Acyl-coenzyme A species in the heart of sedentary adult male F344 rats

These hearts came from adult male Fischer 344 rats kept as sedentary controls alongside an 8-week progressive treadmill training program. The controls were handled on a stationary treadmill on the same schedule as the trained rats. Acyl-CoAs were purified from tissue homogenate by solid-phase extraction and quantified with a targeted mass spectrometry panel. These thioesters carry fatty acids and short-chain acids into oxidation, lipid synthesis and central carbon metabolism, which are especially active in cardiac muscle.

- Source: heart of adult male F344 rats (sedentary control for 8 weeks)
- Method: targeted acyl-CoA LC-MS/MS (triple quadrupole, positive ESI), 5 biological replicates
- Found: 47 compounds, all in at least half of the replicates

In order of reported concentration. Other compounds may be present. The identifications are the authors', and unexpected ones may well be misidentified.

- CoA
- Acetyl-CoA
- CoA 18:1
- CoA 18:2
- CoA 16:0
- CoA 20:4
- CoA 14:0
- CoA 16:1
- CoA 18:0
- CoA 14:1
- CoA 16:2
- CoA 14:2
- CoA 12:0
- Decanoyl-CoA
- Hexanoyl-CoA
- CoA 16:3
- Octanoyl-CoA
- CoA 12:1
- CoA 18:3
- Propionyl-CoA
- Malonyl-CoA
- CoA 19:0
- CoA 20:1
- Butyryl-CoA
- CoA 19:1
- CoA 15:0 or CoA 14:1;OH
- CoA 20:2
- CoA 17:1
- CoA 12:2
- CoA 15:1
- CoA 20:5
- CoA 13:0
- CoA 22:1
- CoA 20:3
- CoA 21:0
- CoA 14:0;OH
- CoA 22:6
- CoA 20:0
- CoA 22:5
- CoA 19:2
- CoA 12:0;OH
- CoA 22:4
- Crotonyl-CoA
- CoA 21:1
- 3-Hydroxypropionyl-CoA
- CoA 22:2
- CoA 11:0

Unesterified coenzyme A dominates, with acetyl-CoA a distant second. The leading long-chain thioesters are 18:1, 18:2, 16:0 and 20:4 CoA, reflecting the main fatty acids available to heart muscle. Malonyl-CoA, the regulator of mitochondrial fatty acid uptake, is present at a modest level. Numerous odd-chain and unusual polyunsaturated entries are minor targeted species identified by mass transition only.